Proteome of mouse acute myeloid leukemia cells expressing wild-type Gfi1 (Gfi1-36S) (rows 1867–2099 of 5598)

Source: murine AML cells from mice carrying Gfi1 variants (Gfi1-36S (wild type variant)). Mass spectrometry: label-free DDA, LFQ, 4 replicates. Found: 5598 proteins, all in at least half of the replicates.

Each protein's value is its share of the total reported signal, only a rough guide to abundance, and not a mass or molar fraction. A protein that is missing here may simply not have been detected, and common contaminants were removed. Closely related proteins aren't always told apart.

Ubr5 (E3 ubiquitin-protein ligase UBR5) [Q80TP3]: 73 ppm; Zc3h15 (Zinc finger CCCH domain-containing protein 15) [Q3TIV5]: 73 ppm; Cstf3 (Cleavage stimulation factor subunit 3) [Q99LI7]: 73 ppm; Gapvd1 (GTPase-activating protein and VPS9 domain-containing protein 1) [Q6PAR5]: 73 ppm; Ilkap (Integrin-linked kinase-associated serine/threonine phosphatase 2C) [Q8R0F6]: 73 ppm; Sec11c (Signal peptidase complex catalytic subunit SEC11C) [Q9D8V7]: 73 ppm; Sipa1 (Signal-induced proliferation-associated protein 1) [P46062]: 73 ppm; Ncstn (Nicastrin) [P57716]: 73 ppm; Dhrs1 (Dehydrogenase/reductase SDR family member 1) [Q99L04]: 73 ppm; Srsf10 (Serine/arginine-rich splicing factor 10) [Q9R0U0]: 72 ppm; Qdpr (Dihydropteridine reductase) [Q8BVI4]: 72 ppm; Drg1 (Developmentally-regulated GTP-binding protein 1) [P32233]: 72 ppm; Tmx4 (Thioredoxin-related transmembrane protein 4) [Q8C0L0]: 72 ppm; Tes (Testin) [P47226]: 72 ppm; Eef2k (Eukaryotic elongation factor 2 kinase) [O08796]: 72 ppm; Epx (Eosinophil peroxidase) [P49290]: 72 ppm; Acp1 (Low molecular weight phosphotyrosine protein phosphatase) [Q9D358]: 72 ppm; Tbca (Tubulin-specific chaperone A) [P48428]: 72 ppm; Spr (Sepiapterin reductase) [Q64105]: 72 ppm; Plbd2 (Putative phospholipase B-like 2) [Q3TCN2]: 72 ppm; Lrrc40 (Leucine-rich repeat-containing protein 40) [Q9CRC8]: 72 ppm; Sting1 (Stimulator of interferon genes protein) [Q3TBT3]: 72 ppm; Pus7 (Pseudouridylate synthase 7 homolog) [Q91VU7]: 71 ppm; Ptpre (Receptor-type tyrosine-protein phosphatase epsilon) [P49446]: 71 ppm.
Hibch (3-hydroxyisobutyryl-CoA hydrolase, mitochondrial) [Q8QZS1]: 71 ppm; Atp6v1f (V-type proton ATPase subunit F) [Q9D1K2]: 71 ppm; Rps29 (Small ribosomal subunit protein uS14) [P62274]: 71 ppm; Pip4k2a (Phosphatidylinositol 5-phosphate 4-kinase type-2 alpha) [O70172]: 71 ppm; Vps18 (Vacuolar protein sorting-associated protein 18 homolog) [Q8R307]: 71 ppm; Arfgef1 (Brefeldin A-inhibited guanine nucleotide-exchange protein 1) [G3X9K3]: 71 ppm; Itpr3 (Inositol 1,4,5-trisphosphate-gated calcium channel ITPR3) [P70227]: 71 ppm; Nudt16l1 (Tudor-interacting repair regulator protein) [Q8VHN8]: 71 ppm; Eif2b5 (Translation initiation factor eIF2B subunit epsilon) [Q8CHW4]: 71 ppm; Dbt (Lipoamide acyltransferase component of branched-chain alpha-keto acid dehydrogenase complex, mitochondrial) [P53395]: 70 ppm; Qki (KH domain-containing RNA-binding protein QKI) [Q9QYS9]: 70 ppm; Stub1 (E3 ubiquitin-protein ligase CHIP) [Q9WUD1]: 70 ppm; Stag1 (Cohesin subunit SA-1) [Q9D3E6]: 70 ppm; Csk (Tyrosine-protein kinase CSK) [P41241]: 70 ppm; Rgs10 (Regulator of G-protein signaling 10) [Q9CQE5]: 70 ppm; Ythdf3 (YTH domain-containing family protein 3) [Q8BYK6]: 70 ppm; Anapc1 (Anaphase-promoting complex subunit 1) [P53995]: 70 ppm; Chchd3 (MICOS complex subunit Mic19) [Q9CRB9]: 70 ppm; Gtf2f1 (General transcription factor IIF subunit 1) [Q3THK3]: 70 ppm; Slc44a2 (Choline transporter-like protein 2) [Q8BY89]: 70 ppm; Akt1 (RAC-alpha serine/threonine-protein kinase) [P31750]: 70 ppm; Pdcd10 (Programmed cell death protein 10) [Q8VE70]: 70 ppm; Mbd3 (Methyl-CpG-binding domain protein 3) [Q9Z2D8]: 70 ppm; Znf638 (Zinc finger protein 638) [Q61464]: 70 ppm.
Pfdn6 (Prefoldin subunit 6) [Q03958]: 70 ppm; Sec63 (Translocation protein SEC63 homolog) [Q8VHE0]: 70 ppm; Sec24b (SEC24 homolog B, COPII coat complex component) [Q80ZX0]: 70 ppm; Cops5 (COP9 signalosome complex subunit 5) [O35864]: 70 ppm; Pi4ka (Phosphatidylinositol 4-kinase alpha) [E9Q3L2]: 70 ppm; Zcchc8 (Zinc finger CCHC domain-containing protein 8) [Q9CYA6]: 70 ppm; Plxnb2 (Plexin-B2) [B2RXS4]: 70 ppm; Kntc1 (Kinetochore-associated protein 1) [Q8C3Y4]: 70 ppm; Dera (Deoxyribose-phosphate aldolase) [Q91YP3]: 70 ppm; Sgta (Small glutamine-rich tetratricopeptide repeat-containing protein alpha) [Q8BJU0]: 70 ppm; Ythdf2 (YTH domain-containing family protein 2) [Q91YT7]: 70 ppm; Kif4 (Chromosome-associated kinesin KIF4) [P33174]: 70 ppm; Erg (Transcriptional regulator ERG) [P81270]: 69 ppm; Nup188 (Nucleoporin NUP188) [Q6ZQH8]: 69 ppm; Rbm12 (RNA-binding protein 12) [Q8R4X3]: 69 ppm; Arpp19 (cAMP-regulated phosphoprotein 19) [P56212]: 69 ppm; Fryl (FRY like transcription coactivator) [F8VQ05]: 69 ppm; Sltm (SAFB-like transcription modulator) [Q8CH25]: 69 ppm; Babam2 (BRISC and BRCA1-A complex member 2) [Q8K3W0]: 69 ppm; Vapb (Vesicle-associated membrane protein-associated protein B) [Q9QY76]: 69 ppm; Bzw2 (eIF5-mimic protein 1) [Q91VK1]: 69 ppm; Lsm4 (U6 snRNA-associated Sm-like protein LSm4) [Q9QXA5]: 69 ppm; Irf3 (Interferon regulatory factor 3) [P70671]: 69 ppm; Casp3 (Caspase-3) [P70677]: 69 ppm.
Prkra (Interferon-inducible double-stranded RNA-dependent protein kinase activator A) [Q9WTX2]: 69 ppm; Mrps22 (Small ribosomal subunit protein mS22) [Q9CXW2]: 69 ppm; Kif11 (Kinesin-like protein KIF11) [Q6P9P6]: 69 ppm; Ash2l (Set1/Ash2 histone methyltransferase complex subunit ASH2) [Q91X20]: 69 ppm; Dpp9 (Dipeptidyl peptidase 9) [Q8BVG4]: 69 ppm; Rbm15 (RNA-binding protein 15) [Q0VBL3]: 69 ppm; Osbpl8 (Oxysterol-binding protein-related protein 8) [B9EJ86]: 69 ppm; Cul2 (Cullin-2) [Q9D4H8]: 69 ppm; Pgrmc2 (Membrane-associated progesterone receptor component 2) [Q80UU9]: 69 ppm; Cdkn2aip (CDKN2A-interacting protein) [Q8BI72]: 68 ppm; Arid1b (AT-rich interactive domain-containing protein 1B) [E9Q4N7]: 68 ppm; Naa25 (N-alpha-acetyltransferase 25, NatB auxiliary subunit) [Q8BWZ3]: 68 ppm; Lcp2 (Lymphocyte cytosolic protein 2) [Q60787]: 68 ppm; Dnajc7 (DnaJ homolog subfamily C member 7) [Q9QYI3]: 68 ppm; Poldip3 (Polymerase delta-interacting protein 3) [Q8BG81]: 68 ppm; Rasa3 (Ras GTPase-activating protein 3) [Q60790]: 68 ppm; Thumpd1 (THUMP domain-containing protein 1) [Q99J36]: 68 ppm; Stat6 (Signal transducer and transcription activator 6) [P52633]: 68 ppm; Hspbp1 (Hsp70-binding protein 1) [Q99P31]: 68 ppm; Gaa (Lysosomal alpha-glucosidase) [P70699]: 68 ppm; Emc8 (ER membrane protein complex subunit 8) [O70378]: 68 ppm; Thyn1 (Thymocyte nuclear protein 1) [Q91YJ3]: 68 ppm; Rnaset2 (Ribonuclease T2) [Q9CQ01]: 68 ppm; Lamtor3 (Ragulator complex protein LAMTOR3) [O88653]: 68 ppm.
Mphosph10 (U3 small nucleolar ribonucleoprotein protein MPP10) [Q810V0]: 67 ppm; Nop9 (Nucleolar protein 9) [Q8BMC4]: 67 ppm; Klc1 (Kinesin light chain 1) [O88447]: 67 ppm; Cbfb (Core-binding factor subunit beta) [Q08024]: 67 ppm; Nop16 (Nucleolar protein 16) [Q9CPT5]: 67 ppm; Cdk4 (Cyclin-dependent kinase 4) [P30285]: 67 ppm; Elp2 (Elongator complex protein 2) [Q91WG4]: 67 ppm; Cdc40 (Pre-mRNA-processing factor 17) [Q9DC48]: 67 ppm; Tbrg4 (FAST kinase domain-containing protein 4) [Q91YM4]: 67 ppm; Fli1 (Friend leukemia integration 1 transcription factor) [P26323]: 67 ppm; Ep300 (Histone acetyltransferase p300) [B2RWS6]: 67 ppm; Bak1 (Bcl-2 homologous antagonist/killer) [O08734]: 66 ppm; Hagh (Hydroxyacylglutathione hydrolase, mitochondrial) [Q99KB8]: 66 ppm; Hdac2 (Histone deacetylase 2) [P70288]: 66 ppm; Atp5mf (ATP synthase F(0) complex subunit f, mitochondrial) [P56135]: 66 ppm; Papola (Poly(A) polymerase alpha) [Q61183]: 66 ppm; Eif4g3 (Eukaryotic translation initiation factor 4 gamma 3) [Q80XI3]: 66 ppm; Aldh4a1 (Delta-1-pyrroline-5-carboxylate dehydrogenase, mitochondrial) [Q8CHT0]: 66 ppm; Txn2 (Thioredoxin, mitochondrial) [P97493]: 66 ppm; Smndc1 (Survival of motor neuron-related-splicing factor 30) [Q8BGT7]: 66 ppm; Cdk11b (Cyclin-dependent kinase 11B) [P24788]: 66 ppm; Etfdh (Electron transfer flavoprotein-ubiquinone oxidoreductase, mitochondrial) [Q921G7]: 66 ppm; Aaas (Aladin) [P58742]: 66 ppm; Wiz (Protein Wiz) [O88286]: 66 ppm.
Ptpn1 (Tyrosine-protein phosphatase non-receptor type 1) [P35821]: 66 ppm; Stk38 (Serine/threonine-protein kinase 38) [Q91VJ4]: 66 ppm; Rpa3 (Replication protein A 14 kDa subunit) [Q9CQ71]: 66 ppm; Rpl35 (Large ribosomal subunit protein uL29) [Q6ZWV7]: 66 ppm, seen in 2 of 4; Spcs3 (Signal peptidase complex subunit 3) [Q6ZWQ7]: 66 ppm; Appl1 (DCC-interacting protein 13-alpha) [Q8K3H0]: 66 ppm; Ints4 (Integrator complex subunit 4) [Q8CIM8]: 66 ppm; Shc1 (SHC-transforming protein 1) [P98083]: 66 ppm; Stat2 (Signal transducer and activator of transcription 2) [Q9WVL2]: 66 ppm; Vps52 (Vacuolar protein sorting-associated protein 52 homolog) [Q8C754]: 66 ppm; Osgep (tRNA N6-adenosine threonylcarbamoyltransferase) [Q8BWU5]: 65 ppm; Mcts1/Mcts2 (Malignant T-cell-amplified sequence 1) [Q9DB27]: 65 ppm; Ech1 (Delta(3,5)-Delta(2,4)-dienoyl-CoA isomerase, mitochondrial) [O35459]: 65 ppm; Eif4ebp2 (Eukaryotic translation initiation factor 4E-binding protein 2) [P70445]: 65 ppm; Fdxr (NADPH:adrenodoxin oxidoreductase, mitochondrial) [Q61578]: 65 ppm; Cpt2 (Carnitine O-palmitoyltransferase 2, mitochondrial) [P52825]: 65 ppm; Slc25a24 (Mitochondrial adenyl nucleotide antiporter SLC25A24) [Q8BMD8]: 65 ppm; Trim25 (E3 ubiquitin/ISG15 ligase TRIM25) [Q61510]: 65 ppm; Fmo5 (Flavin-containing monooxygenase 5) [P97872]: 65 ppm; Ppie (Peptidyl-prolyl cis-trans isomerase E) [Q9QZH3]: 64 ppm; Pfdn2 (Prefoldin subunit 2) [O70591]: 64 ppm; Kdm3b (Lysine-specific demethylase 3B) [Q6ZPY7]: 64 ppm; Pcm1 (Pericentriolar material 1 protein) [Q9R0L6]: 64 ppm; Mtmr3 (Phosphatidylinositol-3,5-bisphosphate 3-phosphatase MTMR3) [Q8K296]: 64 ppm.
Timeless (Protein timeless homolog) [Q9R1X4]: 64 ppm; Npepl1 (Probable aminopeptidase NPEPL1) [Q6NSR8]: 64 ppm; Rrp1 (Ribosomal RNA processing protein 1 homolog A) [P56183]: 64 ppm; Ik (Protein Red) [Q9Z1M8]: 64 ppm; Wasf2 (Actin-binding protein WASF2) [Q8BH43]: 64 ppm; Rpe (Ribulose-phosphate 3-epimerase) [Q8VEE0]: 64 ppm; Clasp2 (CLIP-associating protein 2) [Q8BRT1]: 64 ppm; Man2c1 (Alpha-mannosidase 2C1) [Q91W89]: 64 ppm; Crocc (Rootletin) [Q8CJ40]: 64 ppm; Pqbp1 (Polyglutamine-binding protein 1) [Q91VJ5]: 64 ppm; Snap23 (Synaptosomal-associated protein 23) [O09044]: 64 ppm; Atp5mg (ATP synthase F(0) complex subunit g, mitochondrial) [Q9CPQ8]: 64 ppm; Mgst1 (Microsomal glutathione S-transferase 1) [Q91VS7]: 64 ppm; Gpc1 (Glypican-1) [Q9QZF2]: 64 ppm; Ube4b (Ubiquitin conjugation factor E4 B) [Q9ES00]: 63 ppm; Tsnax (Translin-associated protein X) [Q9QZE7]: 63 ppm; Wdr82 (WD repeat-containing protein 82) [Q8BFQ4]: 63 ppm; Rab5b (Ras-related protein Rab-5B) [P61021]: 63 ppm; Ptrhd1 (Putative peptidyl-tRNA hydrolase PTRHD1) [D3Z4S3]: 63 ppm; Gatd1 (Glutamine amidotransferase-like class 1 domain-containing protein 1) [Q8BFQ8]: 63 ppm; Irf8 (Interferon regulatory factor 8) [P23611]: 63 ppm; Usp24 (Ubiquitin carboxyl-terminal hydrolase 24) [B1AY13]: 63 ppm; Pik3r4 (Phosphoinositide 3-kinase regulatory subunit 4) [Q8VD65]: 63 ppm; Pdlim5 (PDZ and LIM domain protein 5) [Q8CI51]: 63 ppm.
Htt (Huntingtin) [P42859]: 63 ppm; Tbc1d9b (TBC1 domain family member 9B) [Q5SVR0]: 63 ppm; Epb41 (Protein 4.1) [P48193]: 63 ppm; Ndufb10 (NADH dehydrogenase [ubiquinone] 1 beta subcomplex subunit 10) [Q9DCS9]: 63 ppm; Uqcr10 (Cytochrome b-c1 complex subunit 9) [Q8R1I1]: 63 ppm; Gtf2e2 (General transcription factor IIE subunit 2) [Q9D902]: 63 ppm; Ahctf1 (Protein ELYS) [Q8CJF7]: 63 ppm; Nhlrc2 (NHL repeat-containing protein 2) [Q8BZW8]: 63 ppm; Ppp4r2 (Serine/threonine-protein phosphatase 4 regulatory subunit 2) [Q0VGB7]: 63 ppm; Flot2 (Flotillin-2) [Q60634]: 63 ppm; Bcap29 (B-cell receptor-associated protein 29) [Q61334]: 63 ppm; Sts (Steryl-sulfatase) [P50427]: 62 ppm; Zeb2 (Zinc finger E-box-binding homeobox 2) [Q9R0G7]: 62 ppm; Rassf4 (Ras association domain-containing protein 4) [Q8CB96]: 62 ppm; Stat5a (Signal transducer and activator of transcription 5A) [P42230]: 62 ppm; Arrb2 (Beta-arrestin-2) [Q91YI4]: 62 ppm; Mia3 (Transport and Golgi organization protein 1 homolog) [Q8BI84]: 62 ppm; Snx27 (Sorting nexin-27) [Q3UHD6]: 62 ppm; Dhfr (Dihydrofolate reductase) [P00375]: 62 ppm; Ppig (Peptidyl-prolyl cis-trans isomerase G) [A2AR02]: 62 ppm; Edf1 (Endothelial differentiation-related factor 1) [Q9JMG1]: 62 ppm; Nt5dc2 (5'-nucleotidase domain containing 2) [Q91X76]: 62 ppm; Ctsc (Dipeptidyl peptidase 1) [P97821]: 62 ppm; Nagk (N-acetyl-D-glucosamine kinase) [Q9QZ08]: 61 ppm.
Pola2 (DNA polymerase alpha subunit B) [P33611]: 61 ppm; Abraxas2 (BRISC complex subunit Abraxas 2) [Q3TCJ1]: 61 ppm; Gfus (GDP-L-fucose synthase) [P23591]: 61 ppm; Edc3 (Enhancer of mRNA-decapping protein 3) [Q8K2D3]: 61 ppm; Mesd (LRP chaperone MESD) [Q9ERE7]: 61 ppm; Atp5mk (ATP synthase F(0) complex subunit k, mitochondrial) [Q78IK2]: 61 ppm; Usp19 (Ubiquitin carboxyl-terminal hydrolase 19) [Q3UJD6]: 61 ppm; Rab9a (Ras-related protein Rab-9A) [Q9R0M6]: 61 ppm; Cyp20a1 (Cytochrome P450 20A1) [Q8BKE6]: 61 ppm; Ppp4c (Serine/threonine-protein phosphatase 4 catalytic subunit) [P97470]: 61 ppm; Dhx36 (ATP-dependent DNA/RNA helicase DHX36) [Q8VHK9]: 61 ppm; Dnaja3 (DnaJ homolog subfamily A member 3, mitochondrial) [Q99M87]: 61 ppm; Commd9 (COMM domain-containing protein 9) [Q8K2Q0]: 61 ppm; Slfn9 (Schlafen family member 9) [B1ARD6]: 61 ppm; Cwf19l1 (CWF19-like protein 1) [Q8CI33]: 61 ppm; Abcb7 (Iron-sulfur clusters transporter ABCB7, mitochondrial) [Q61102]: 61 ppm; Cenpv (Centromere protein V) [Q9CXS4]: 61 ppm; Babam1 (BRISC and BRCA1-A complex member 1) [Q3UI43]: 61 ppm; Epb41l2 (Band 4.1-like protein 2) [O70318]: 61 ppm; Gmds (GDP-mannose 4,6 dehydratase) [Q8K0C9]: 61 ppm; Tmem14c (Transmembrane protein 14C) [Q9CQN6]: 61 ppm; Prkdc (DNA-dependent protein kinase catalytic subunit) [P97313]: 61 ppm; Ppp1r9b (Neurabin-2) [Q6R891]: 61 ppm; Pik3cg (Phosphatidylinositol 4,5-bisphosphate 3-kinase catalytic subunit gamma isoform) [Q9JHG7]: 61 ppm.
Ubxn7 (UBX domain-containing protein 7) [Q6P5G6]: 61 ppm; Eps15l1 (Epidermal growth factor receptor substrate 15-like 1) [Q60902]: 61 ppm; Ttc38 (Tetratricopeptide repeat protein 38) [A3KMP2]: 60 ppm; Cog5 (Conserved oligomeric Golgi complex subunit 5) [Q8C0L8]: 60 ppm; Afg3l2 (Mitochondrial inner membrane m-AAA protease component AFG3L2) [Q8JZQ2]: 60 ppm; Psmd10 (26S proteasome non-ATPase regulatory subunit 10) [Q9Z2X2]: 60 ppm; Ctnnd1 (Catenin delta-1) [P30999]: 60 ppm; Slirp (SRA stem-loop-interacting RNA-binding protein, mitochondrial) [Q9D8T7]: 60 ppm; Nol11 (Nucleolar protein 11) [Q8BJW5]: 60 ppm; Rrm2 (Ribonucleoside-diphosphate reductase subunit M2) [P11157]: 60 ppm; Naa10 (N-alpha-acetyltransferase 10) [Q9QY36]: 60 ppm; Ebna1bp2 (Probable rRNA-processing protein EBP2) [Q9D903]: 60 ppm; Pus10 (tRNA pseudouridine synthase Pus10) [Q9D3U0]: 60 ppm; Sepsecs (O-phosphoseryl-tRNA(Sec) selenium transferase) [Q6P6M7]: 60 ppm; Cwc22 (Pre-mRNA-splicing factor CWC22 homolog) [Q8C5N3]: 60 ppm; Cggbp1 (CGG triplet repeat-binding protein 1) [Q8BHG9]: 60 ppm; Trappc11 (Trafficking protein particle complex subunit 11) [B2RXC1]: 59 ppm.